**Rilpl1 – RILP-like protein 1 in Rattus norvegicus**

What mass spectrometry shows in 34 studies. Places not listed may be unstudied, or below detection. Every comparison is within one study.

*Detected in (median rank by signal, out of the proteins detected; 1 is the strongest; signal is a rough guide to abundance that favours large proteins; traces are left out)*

plantaris muscle; no. 520 of 1100 (1 study)
C6 cells; no. 860 of 1300 (1 study)
lateral septum; no. 1600 of 3800 (1 study)
cerebellar white matter; no. 1800 of 4900 (1 study)
frontal cortex; no. 2300 of 5800 (2 studies, 1600 to 3000)
hippocampus; no. 2800 of 8000 (3 studies, 2300 to 2900)
primitive heart tube; no. 2700 of 7100 (1 study)
neurointermediate lobe of pituitary; no. 2800 of 7400 (2 studies, 2500 to 3100)
heart; no. 2500 of 4600 (5 studies, 1000 to 3800)
cardiomyocytes; no. 2300 of 4000 (3 studies, 2000 to 2700)
brain; no. 2100 of 3300 (3 studies, 1900 to 3500)
INS-1 832/13 cells; no. 2100 of 3200 (1 study)
spinal cord; no. 3000 of 6200 (3 studies, 2500 to 3100)
cerebellum molecular layer; no. 2900 of 5100 (1 study)
left ventricle; no. 3000 of 5400 (1 study)
medial prefrontal cortex; no. 2800 of 4500 (1 study)
right ventricle; no. 3000 of 5300 (1 study)
kidney; no. 3900 of 7600 (2 studies, 3500 to 4300)
INS-1E cells; no. 4600 of 10000 (1 study)
heart primordium; no. 3900 of 7200 (1 study)
bone marrow mesenchymal stromal cells; no. 4000 of 7300 (1 study)
right atrium; no. 3600 of 5700 (1 study)
INS-1 cells; no. 3500 of 5000 (1 study)
left atrium; no. 3800 of 5600 (1 study)
glomerulus; no. 4100 of 6200 (1 study)
cultured neuronal cells; no. 4100 of 6300 (1 study)

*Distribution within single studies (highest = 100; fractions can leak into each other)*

tumor cell spheroids 100, angiotumoroids 50, microvascular fragment spheroids 38
fractions of INS-1E cells: cytoplasm 100, whole 33, nucleus 5, membranes 3

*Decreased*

angiotumoroids of primary rat breast tumor cells co-cultured with adipose-derived microvascular fragments in low-attachment culture vs spheroids of primary rat breast tumor cells grown in low-attachment culture | angiotumoroid (tumor cells plus microvascular fragments) vs tumor cell spheroid | 2-fold (n=4)

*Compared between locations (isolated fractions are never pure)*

Rattus norvegicus INS-1E cells | cytoplasm vs total lysate | 2.4-fold higher (n=3)
Rattus norvegicus INS-1E cells | membrane fraction vs total lysate | 11-fold lower (n=3)
Rattus norvegicus INS-1E cells | nucleus vs total lysate | 7.2-fold lower (n=3)
heart tissue of rats | left atrium vs left ventricle | 2-fold lower (n=3)